# Caenorhabditis elegans CELE_Y62H9A.5, Conserved secreted protein

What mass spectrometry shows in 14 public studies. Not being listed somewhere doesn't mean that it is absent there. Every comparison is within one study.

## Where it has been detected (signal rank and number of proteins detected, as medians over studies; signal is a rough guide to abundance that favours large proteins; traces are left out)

* adult worm | rank 81 of 1900 (1 study)
* young adult | rank 550 of 5400 (1 study)
* germline | rank 340 of 720 (1 study)
* whole body | rank 1300 of 4900 (2 studies, 970 to 1600)
* whole animal | rank 950 of 2200 (3 studies, 39 to 1200)
* whole organism | rank 1500 of 4100 (4 studies, 550 to 2900)
* gonad | rank 1600 of 2500 (1 study)

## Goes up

* adult day 10 vs adult day 1 [single whole adult Caenorhabditis elegans worms]: 73x (n=10)
* adult day 5 vs adult day 1 [single whole adult Caenorhabditis elegans worms]: 23x (n=11)
* adult day 10 vs adult day 5 [single whole adult Caenorhabditis elegans worms]: 3x (n=10)
* day 5 vs day 1 of adulthood, wild type [whole adult C. elegans worms]: 1.6x (n=4)
* day 15 vs day 1 of adulthood, wild type [whole adult C. elegans worms]: 8.9x (n=4)
* adult day 12 vs adult day 2, both control RNAi [whole adult Caenorhabditis elegans worms fed E. coli HT115]: 25x (n=5)

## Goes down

* daf-2(e1370) vs wild type, both at day 15 of adulthood [whole adult C. elegans worms]: 2.3x (n=4)